## Proteins released into the culture medium by mouse MIN6 insulinoma cells [1-180 of 1081]

Mouse MIN6 β-cells were labelled with heavy-isotope arginine and lysine and kept in PBS-treated (vehicle) culture for 6 h before their medium was collected. Only heavy-labelled proteins are reported, so proteins from the bovine serum in the medium are not counted. These samples serve as the baseline for measuring how adipocyte-derived vesicles affect what β-cells release.

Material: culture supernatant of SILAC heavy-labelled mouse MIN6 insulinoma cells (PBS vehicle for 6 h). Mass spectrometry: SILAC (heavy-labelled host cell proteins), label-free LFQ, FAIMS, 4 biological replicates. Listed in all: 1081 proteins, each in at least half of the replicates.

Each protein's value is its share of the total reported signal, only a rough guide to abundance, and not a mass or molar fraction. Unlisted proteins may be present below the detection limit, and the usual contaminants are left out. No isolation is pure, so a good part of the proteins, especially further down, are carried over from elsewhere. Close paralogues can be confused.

| Gene | Accession | Protein name | Abundance (%) | Detected in | Annotated in |
| --- | --- | --- | --- | --- | --- |
| Pkm | P52480 | Pyruvate kinase PKM | 7.9 | 4/4 | cytoplasm and nucleus |
| Hspa8 | P63017 | Heat shock cognate 71 kDa protein | 4.9 | 4/4 | cytoplasm and melanosome |
| Aldoa | P05064 | Fructose-bisphosphate aldolase A | 4.3 | 4/4 | cytoplasm and myofibril |
| Hnrnpa2b1 | O88569 | Heterogeneous nuclear ribonucleoproteins A2/B1 | 2.7 | 4/4 | nucleus and nucleoplasm |
| Tpi1 | P17751 | Triosephosphate isomerase | 2.4 | 4/4 | cytoplasm |
| Sod1 | P08228 | Superoxide dismutase [Cu-Zn] | 2.4 | 4/4 | cytoplasm and nucleus |
| Ppia | P17742 | Peptidyl-prolyl cis-trans isomerase A | 2.3 | 4/4 | cytoplasm and secreted |
| Eef1a1 | P10126 | Elongation factor 1-alpha 1 | 2.1 | 4/4 | cytoplasm and nucleus |
| Eno1 | P17182 | Alpha-enolase | 2.1 | 4/4 | cytoplasm and cell membrane |
| Nme2 | Q01768 | Nucleoside diphosphate kinase B | 2 | 4/4 | cytoplasm and cell projection |
| Dpysl2 | O08553 | Dihydropyrimidinase-related protein 2 | 1.5 | 4/4 | cytoplasm and cytosol |
| Ywhae | P62259 | 14-3-3 protein epsilon | 1.5 | 4/4 | nucleus and cytoplasm |
| Rps27a/Uba52/Ubb/… | P62983 | Ubiquitin-ribosomal protein eS31 fusion protein | 1.5 | 4/4 | cytoplasm and nucleus |
| Pgam1 | Q9DBJ1 | Phosphoglycerate mutase 1 | 1.5 | 4/4 |  |
| Acly | Q3V117 | ATP-citrate synthase | 1.4 | 4/4 |  |
| Ywhaz | P63101 | 14-3-3 protein zeta/delta | 1.3 | 4/4 | cytoplasm and melanosome |
| Mif | P34884 | Macrophage migration inhibitory factor | 1.3 | 4/4 | secreted and cytoplasm |
| Cltc | Q68FD5 | Clathrin heavy chain 1 | 1.1 | 4/4 | cytoplasmic vesicle membrane and membrane |
| Actg1/Actb | P63260 | Actin, cytoplasmic 2 | 1.1 | 4/4 | cytoplasm and cytoskeleton |
| Anxa5 | P48036 | Annexin A5 | 1 | 4/4 |  |
| Ins2 | P01326 | Insulin-2 | 0.96 | 4/4 | secreted |
| Gapdh | P16858 | Glyceraldehyde-3-phosphate dehydrogenase | 0.94 | 4/4 | cytoplasm and cytosol |
| Abracl | Q4KML4 | Costars family protein ABRACL | 0.93 | 3/4 |  |
| Gdi2 | Q61598 | Rab GDP dissociation inhibitor beta | 0.92 | 4/4 | cytoplasm and membrane |
| Actn4 | P57780 | Alpha-actinin-4 | 0.83 | 4/4 | nucleus and cytoplasm |
| Pgk1 | P09411 | Phosphoglycerate kinase 1 | 0.82 | 4/4 | cytoplasm and cytosol |
| Chga | P26339 | Chromogranin-A | 0.71 | 4/4 | cytoplasmic vesicle and secretory vesicle |
| Txn | P10639 | Thioredoxin | 0.66 | 4/4 | nucleus and cytoplasm |
| Tpt1 | P63028 | Translationally-controlled tumor protein | 0.6 | 4/4 | cytoplasm |
| Rps12 | P63323 | Small ribosomal subunit protein eS12 | 0.58 | 4/4 | nucleus and nucleolus |
| Pebp1 | P70296 | Phosphatidylethanolamine-binding protein 1 | 0.56 | 4/4 | cytoplasm |
| Pfn1 | P62962 | Profilin-1 | 0.56 | 4/4 | cytoplasm and cytoskeleton |
| Ddc | O88533 | Aromatic-L-amino-acid decarboxylase | 0.54 | 4/4 |  |
| Cstb | Q62426 | Cystatin-B | 0.5 | 4/4 | cytoplasm |
| Uap1l1 | Q3TW96 | UDP-N-acetylhexosamine pyrophosphorylase-like protein 1 | 0.48 | 4/4 |  |
| Prdx1 | P35700 | Peroxiredoxin-1 | 0.48 | 4/4 | cytoplasm |
| Hint1 | P70349 | Adenosine 5'-monophosphoramidase HINT1 | 0.48 | 4/4 | cytoplasm and nucleus |
| Rbm3 | O89086 | RNA-binding protein 3 | 0.46 | 4/4 | nucleus and cytoplasm |
| Cfl1 | P18760 | Cofilin-1 | 0.45 | 4/4 | nucleus and cytoplasm |
| Cpe | Q00493 | Carboxypeptidase E | 0.45 | 4/4 | cytoplasmic vesicle and secretory vesicle |
| Gpi | P06745 | Glucose-6-phosphate isomerase | 0.41 | 4/4 | cytoplasm and secreted |
| Hnrnpa1 | P49312 | Heterogeneous nuclear ribonucleoprotein A1 | 0.41 | 4/4 | nucleus and cytoplasm |
| Psat1 | Q99K85 | Phosphoserine aminotransferase | 0.39 | 4/4 |  |
| Eif5a/Eif5a2 | P63242 | Eukaryotic translation initiation factor 5A-1 | 0.39 | 4/4 | cytoplasm and nucleus |
| Vcp | Q01853 | Transitional endoplasmic reticulum ATPase | 0.38 | 4/4 | cytoplasm and cytosol |
| Uba1 | Q02053 | Ubiquitin-like modifier-activating enzyme 1 | 0.38 | 4/4 | cytoplasm and mitochondrion |
| Pabpc1 | P29341 | Polyadenylate-binding protein 1 | 0.36 | 4/4 | cytoplasm and stress granule |
| Pdia3 | P27773 | Protein disulfide-isomerase A3 | 0.36 | 4/4 | endoplasmic reticulum and melanosome |
| Qdpr | Q8BVI4 | Dihydropteridine reductase | 0.34 | 4/4 |  |
| Hnrnpa3 | Q8BG05 | Heterogeneous nuclear ribonucleoprotein A3 | 0.34 | 4/4 | nucleus |
| Atp6v1a | P50516 | V-type proton ATPase catalytic subunit A | 0.33 | 4/4 | cytoplasm and cytosol |
| Calm1 | Q3UKW2 | Calmodulin | 0.33 | 4/4 |  |
| P4hb | P09103 | Protein disulfide-isomerase | 0.32 | 4/4 | endoplasmic reticulum and melanosome |
| Prdx4 | O08807 | Peroxiredoxin-4 | 0.32 | 4/4 | cytoplasm and endoplasmic reticulum |
| Stip1 | Q60864 | Stress-induced-phosphoprotein 1 | 0.32 | 4/4 | cytoplasm and nucleus |
| Scly | Q9JLI6 | Selenocysteine lyase | 0.32 | 4/4 | cytoplasm and cytosol |
| Cnbp | P53996 | CCHC-type zinc finger nucleic acid binding protein | 0.31 | 4/4 | nucleus and cytoplasm |
| Cap1 | P40124 | Adenylyl cyclase-associated protein 1 | 0.3 | 4/4 | cell membrane |
| Actn1 | Q7TPR4 | Alpha-actinin-1 | 0.3 | 4/4 | cytoplasm and cytoskeleton |
| Hnrnpab | Q99020 | Heterogeneous nuclear ribonucleoprotein A/B | 0.3 | 4/4 | nucleus and cytoplasm |
| Rps21 | Q9CQR2 | Small ribosomal subunit protein eS21 | 0.27 | 4/4 | cytoplasm and cytosol |
| Ran/Rasl2-9 | P62827 | GTP-binding nuclear protein Ran | 0.27 | 4/4 | nucleus and cytoplasm |
| Wdr1 | O88342 | WD repeat-containing protein 1 | 0.25 | 4/4 | cytoplasm and cytoskeleton |
| Pnp | P23492 | Purine nucleoside phosphorylase | 0.25 | 4/4 | cytoplasm |
| Stmn1 | P54227 | Stathmin | 0.25 | 4/4 | cytoplasm and cytoskeleton |
| Pcna | P17918 | Proliferating cell nuclear antigen | 0.24 | 4/4 | nucleus |
| Tkt | P40142 | Transketolase | 0.24 | 4/4 |  |
| Arhgdia | Q99PT1 | Rho GDP-dissociation inhibitor 1 | 0.24 | 4/4 | cytoplasm |
| Hprt1 | P00493 | Hypoxanthine-guanine phosphoribosyltransferase | 0.24 | 4/4 | cytoplasm |
| Hsp90aa1 | P07901 | Heat shock protein HSP 90-alpha | 0.24 | 4/4 | nucleus and cytoplasm |
| Hnrnpk | P61979 | Heterogeneous nuclear ribonucleoprotein K | 0.23 | 4/4 | cytoplasm and nucleus |
| Tubb4b/Tubb4a | P68372 | Tubulin beta-4B chain | 0.23 | 4/4 | cytoplasm and cytoskeleton |
| Hagh | Q99KB8 | Hydroxyacylglutathione hydrolase, mitochondrial | 0.23 | 4/4 | mitochondrion and cytoplasm |
| Sptan1 | A3KGU5 | Spectrin alpha chain, non-erythrocytic 1 | 0.22 | 4/4 |  |
| Rab1a | P62821 | Ras-related protein Rab-1A | 0.22 | 4/4 | Golgi and endoplasmic reticulum |
| Gdi1 | P50396 | Rab GDP dissociation inhibitor alpha | 0.22 | 4/4 | cytoplasm and Golgi |
| Scg2 | Q03517 | Secretogranin-2 | 0.21 | 4/4 | secreted |
| Ckb | Q04447 | Creatine kinase B-type | 0.21 | 4/4 | cytoplasm and cytosol |
| Psmb5 | O55234 | Proteasome subunit beta type-5 | 0.2 | 4/4 | cytoplasm and nucleus |
| Ldha | P06151 | L-lactate dehydrogenase A chain | 0.2 | 4/4 | cytoplasm |
| Hsp90ab1 | P11499 | Heat shock protein HSP 90-beta | 0.2 | 4/4 | cytoplasm and melanosome |
| Ddb1 | Q3U1J4 | DNA damage-binding protein 1 | 0.19 | 4/4 | cytoplasm and nucleus |
| Tuba1b | P05213 | Tubulin alpha-1B chain | 0.19 | 4/4 | cytoplasm and cytoskeleton |
| Ywhaq | P68254 | 14-3-3 protein theta | 0.19 | 4/4 | cytoplasm |
| Park7 | Q99LX0 | Parkinson disease protein 7 homolog | 0.18 | 4/4 | cell membrane and cytoplasm |
| Nudt5 | Q9JKX6 | ADP-sugar pyrophosphatase | 0.18 | 4/4 | nucleus |
| Hspa5 | P20029 | Endoplasmic reticulum chaperone BiP | 0.18 | 4/4 | endoplasmic reticulum and melanosome |
| Chgb | P16014 | Secretogranin-1 | 0.18 | 4/4 | secreted |
| Blmh | Q8R016 | Bleomycin hydrolase | 0.18 | 4/4 | cytoplasm and cytoplasmic granule |
| Pcmt1 | P23506 | Protein-L-isoaspartate(D-aspartate) O-methyltransferase | 0.18 | 4/4 | cytoplasm and cytosol |
| Eef2 | P58252 | Elongation factor 2 | 0.17 | 4/4 | cytoplasm and nucleus |
| Pafah1b1 | P63005 | Platelet-activating factor acetylhydrolase IB subunit beta | 0.17 | 4/4 | cytoplasm and cytoskeleton |
| Flnb | Q80X90 | Filamin-B | 0.17 | 4/4 | cytoplasm and cell cortex |
| Rps28 | P62858 | Small ribosomal subunit protein eS28 | 0.17 | 4/4 | cytoplasm and cytosol |
| Nono | Q99K48 | Non-POU domain-containing octamer-binding protein | 0.17 | 4/4 | nucleus and nucleolus |
| Rps10 | P63325 | Small ribosomal subunit protein eS10 | 0.17 | 4/4 | cytoplasm and nucleus |
| Akr1b1 | P45376 | Aldo-keto reductase family 1 member B1 | 0.17 | 4/4 | cytoplasm |
| Psma3 | O70435 | Proteasome subunit alpha type-3 | 0.17 | 4/4 | cytoplasm and nucleus |
| Glod4 | Q9CPV4 | Glyoxalase domain-containing protein 4 | 0.17 | 4/4 | mitochondrion |
| Tagln2 | Q9WVA4 | Transgelin-2 | 0.16 | 4/4 |  |
| Rab7a | P51150 | Ras-related protein Rab-7a | 0.16 | 4/4 | cytoplasmic vesicle and phagosome membrane |
| Hnrnpd | Q60668 | Heterogeneous nuclear ribonucleoprotein D0 | 0.16 | 4/4 | nucleus and cytoplasm |
| Hsp90b1 | P08113 | Endoplasmin | 0.16 | 4/4 | endoplasmic reticulum and sarcoplasmic reticulum lumen |
| Sfpq | Q8VIJ6 | Splicing factor, proline- and glutamine-rich | 0.16 | 4/4 | nucleus and cytoplasm |
| Ppp1r1a | Q9ERT9 | Protein phosphatase 1 regulatory subunit 1A | 0.16 | 4/4 |  |
| Mdh2 | P08249 | Malate dehydrogenase, mitochondrial | 0.15 | 4/4 | mitochondrion |
| Atp6v1b2 | P62814 | V-type proton ATPase subunit B, brain isoform | 0.15 | 4/4 | apical cell membrane and melanosome |
| Serbp1 | Q9CY58 | SERPINE1 mRNA-binding protein 1 | 0.15 | 4/4 | cytoplasm and nucleus |
| Got1 | P05201 | Aspartate aminotransferase, cytoplasmic | 0.15 | 4/4 | cytoplasm |
| Ube2l3 | P68037 | Ubiquitin-conjugating enzyme E2 L3 | 0.15 | 4/4 | nucleus and cytoplasm |
| Sec31a | Q3UPL0 | Protein transport protein Sec31A | 0.14 | 4/4 | cytoplasm and cytoplasmic vesicle |
| Ywhab | Q9CQV8 | 14-3-3 protein beta/alpha | 0.14 | 4/4 | cytoplasm and melanosome |
| Pcsk2 | P21661 | Neuroendocrine convertase 2 | 0.14 | 4/4 | cytoplasmic vesicle and secretory vesicle |
| Mapre1 | Q61166 | Microtubule-associated protein RP/EB family member 1 | 0.14 | 4/4 | cytoplasm and cytoskeleton |
| Arpc2 | Q9CVB6 | Actin-related protein 2/3 complex subunit 2 | 0.14 | 4/4 | cytoplasm and cytoskeleton |
| Napa | Q9DB05 | Alpha-soluble NSF attachment protein | 0.14 | 4/4 | cell membrane |
| Esd | Q9R0P3 | S-formylglutathione hydrolase | 0.14 | 3/4 | cytoplasm and cytoplasmic vesicle |
| Psmb6 | Q60692 | Proteasome subunit beta type-6 | 0.14 | 4/4 | cytoplasm and nucleus |
| Psma5 | Q9Z2U1 | Proteasome subunit alpha type-5 | 0.13 | 4/4 | cytoplasm and nucleus |
| Pafah1b3 | Q61205 | Platelet-activating factor acetylhydrolase IB subunit alpha1 | 0.13 | 4/4 | cytoplasm |
| Fkbp3 | Q62446 | Peptidyl-prolyl cis-trans isomerase FKBP3 | 0.13 | 4/4 | nucleus |
| Dut | Q9CQ43 | Deoxyuridine 5'-triphosphate nucleotidohydrolase | 0.13 | 4/4 | nucleus |
| Ppid | Q9CR16 | Peptidyl-prolyl cis-trans isomerase D | 0.13 | 4/4 | cytoplasm and nucleus |
| Akr1a1 | Q9JII6 | Aldo-keto reductase family 1 member A1 | 0.13 | 4/4 | cytoplasm and cytosol |
| Rab2a | P53994 | Ras-related protein Rab-2A | 0.13 | 4/4 | endoplasmic reticulum and melanosome |
| Taldo1 | Q93092 | Transaldolase | 0.13 | 4/4 | nucleus and cytoplasm |
| Gstm1 | P10649 | Glutathione S-transferase Mu 1 | 0.13 | 4/4 | cytoplasm |
| Rps20 | P60867 | Small ribosomal subunit protein uS10 | 0.13 | 4/4 | cytoplasm |
| Rbbp7 | Q60973 | Histone-binding protein RBBP7 | 0.12 | 4/4 | nucleus |
| Mdh1 | P14152 | Malate dehydrogenase, cytoplasmic | 0.12 | 4/4 | cytoplasm and cytosol |
| Nans | Q99J77 | N-acetylneuraminate-9-phosphate synthase | 0.12 | 4/4 | cytoplasm |
| Wars1 | P32921 | Tryptophan--tRNA ligase, cytoplasmic | 0.12 | 4/4 | cytoplasm |
| Prdx2 | Q61171 | Peroxiredoxin-2 | 0.12 | 4/4 | cytoplasm |
| Ppp1ca | P62137 | Serine/threonine-protein phosphatase PP1-alpha catalytic subunit | 0.12 | 4/4 | cytoplasm and nucleus |
| Fasn | P19096 | Fatty acid synthase | 0.12 | 4/4 | cytoplasm and melanosome |
| Rack1 | P68040 | Small ribosomal subunit protein RACK1 | 0.11 | 4/4 | cell membrane and cytoplasm |
| Eef1g | Q9D8N0 | Elongation factor 1-gamma | 0.11 | 4/4 |  |
| As3mt | Q91WU5 | Arsenite methyltransferase | 0.11 | 4/4 | cytoplasm and cytosol |
| Ddt | O35215 | D-dopachrome decarboxylase | 0.11 | 4/4 | cytoplasm |
| Fkbp4 | P30416 | Peptidyl-prolyl cis-trans isomerase FKBP4 | 0.11 | 4/4 | cytoplasm and cytosol |
| Vapa | Q9WV55 | Vesicle-associated membrane protein-associated protein A | 0.11 | 4/4 | endoplasmic reticulum and cell membrane |
| Pcbd1 | P61458 | Pterin-4-alpha-carbinolamine dehydratase | 0.11 | 4/4 | cytoplasm and nucleus |
| Srm | Q64674 | Spermidine synthase | 0.1 | 4/4 |  |
| Eif4a1 | P60843 | Eukaryotic initiation factor 4A-I | 0.1 | 4/4 | cytoplasm and perinuclear region |
| Rbbp4 | Q60972 | Histone-binding protein RBBP4 | 0.1 | 4/4 | nucleus and chromosome |
| Alyref/Alyref2 | O08583 | THO complex subunit 4 | 0.1 | 4/4 | nucleus and cytoplasm |
| Psma1 | Q9R1P4 | Proteasome subunit alpha type-1 | 0.1 | 4/4 | cytoplasm and nucleus |
| Capza2 | P47754 | F-actin-capping protein subunit alpha-2 | 0.1 | 4/4 |  |
| Gmppb | Q8BTZ7 | Mannose-1-phosphate guanylyltransferase catalytic subunit beta | 0.098 | 4/4 | cytoplasm |
| Ywhag | P61982 | 14-3-3 protein gamma | 0.097 | 4/4 | cytoplasm and cytosol |
| Cmpk1 | Q9DBP5 | UMP-CMP kinase | 0.097 | 4/4 | nucleus and cytoplasm |
| Ganab | Q8BHN3 | Neutral alpha-glucosidase AB | 0.097 | 4/4 | endoplasmic reticulum and Golgi |
| Renbp | P82343 | N-acylglucosamine 2-epimerase | 0.096 | 4/4 |  |
| Ncam1 | P13595 | Neural cell adhesion molecule 1 | 0.094 | 4/4 | cell membrane |
| Pcsk1 | P63239 | Neuroendocrine convertase 1 | 0.094 | 4/4 | cytoplasmic vesicle and secretory vesicle |
| Cttn | Q60598 | Src substrate cortactin | 0.094 | 4/4 | cytoplasm and cytoskeleton |
| Dusp3 | Q9D7X3 | Dual specificity protein phosphatase 3 | 0.094 | 4/4 | nucleus and cytoplasm |
| Vps29 | Q9QZ88 | Vacuolar protein sorting-associated protein 29 | 0.094 | 4/4 | cytoplasm and membrane |
| Impa1 | O55023 | Inositol monophosphatase 1 | 0.091 | 4/4 | cytoplasm |
| Arpin | Q9D0A3 | Arpin | 0.091 | 4/4 | cell projection and lamellipodium |
| Gale | Q8R059 | UDP-glucose 4-epimerase | 0.091 | 4/4 |  |
| Rplp2 | P99027 | Large ribosomal subunit protein P2 | 0.09 | 3/4 |  |
| Lta4h | P24527 | Leukotriene A-4 hydrolase | 0.09 | 4/4 | cytoplasm |
| Trim28 | Q62318 | Transcription intermediary factor 1-beta | 0.089 | 4/4 | nucleus |
| Arcn1 | Q5XJY5 | Coatomer subunit delta | 0.089 | 4/4 | cytoplasm and Golgi |
| Nt5c3a | Q9D020 | Cytosolic 5'-nucleotidase 3A | 0.088 | 4/4 | cytoplasm |
| Rnh1 | Q91VI7 | Ribonuclease inhibitor | 0.086 | 4/4 | cytoplasm and nucleus |
| Pitpna | P53810 | Phosphatidylinositol transfer protein alpha isoform | 0.086 | 4/4 | cytoplasm and nucleus |
| Manf | Q9CXI5 | Mesencephalic astrocyte-derived neurotrophic factor | 0.086 | 4/4 | secreted and endoplasmic reticulum |
| Fdps | Q920E5 | Farnesyl pyrophosphate synthase | 0.085 | 4/4 | cytoplasm |
| Akr1c19 | G3X9Y6 | Aldo-keto reductase family 1, member C19 | 0.085 | 4/4 |  |
| Vgf | Q0VGU4 | Neurosecretory protein VGF | 0.084 | 4/4 | secreted and cytoplasmic vesicle |
| Txnrd1 | Q9JMH6 | Thioredoxin reductase 1, cytoplasmic | 0.083 | 4/4 | cytoplasm |
| Tpm3 | P21107 | Tropomyosin alpha-3 chain | 0.083 | 4/4 | cytoplasm and cytoskeleton |
| Lmna | P48678 | Prelamin-A/C | 0.083 | 4/4 | nucleus and nucleoplasm |
| Ppat | Q8CIH9 | Amidophosphoribosyltransferase | 0.082 | 4/4 |  |
| Psph | Q99LS3 | Phosphoserine phosphatase | 0.082 | 4/4 | cytoplasm and cytosol |
| Ddx39b | Q9Z1N5 | Spliceosome RNA helicase Ddx39b | 0.081 | 4/4 | nucleus and cytoplasm |
| Akr1c13 | Q8VC28 | Aldo-keto reductase family 1 member C13 | 0.081 | 4/4 |  |
| Ampd2 | Q9DBT5 | AMP deaminase 2 | 0.081 | 4/4 |  |

Glycolytic enzymes (Pkm, Aldoa, Tpi1, Eno1) and chaperones such as Hspa8 dominate, which suggests that much of the medium's cell-derived protein comes from leakage or from damaged cells. Secretory granule proteins are also present, including insulin-2, chromogranin-A and carboxypeptidase E. Values are each protein's share of the total measured signal, not absolute amounts.